Escherichia coli tsuA (Thiosulfate transporter TsuA)

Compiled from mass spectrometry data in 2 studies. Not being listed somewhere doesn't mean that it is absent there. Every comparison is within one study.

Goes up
  Escherichia coli K-12 MG1655 cells grown in MOPS glucose minimal medium; fur deletion vs wild type, aerobic growth: 2.7x (n=3)
  Escherichia coli K-12 MG1655 cells grown in MOPS glucose minimal medium; fur ryhB double deletion vs wild type, aerobic growth: 2x (n=3)

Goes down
  Escherichia coli K-12 MG1655 cultures; 5x rnpA49 amplification vs rnpA49 parent, both at 40 C: 1.6x (n=2)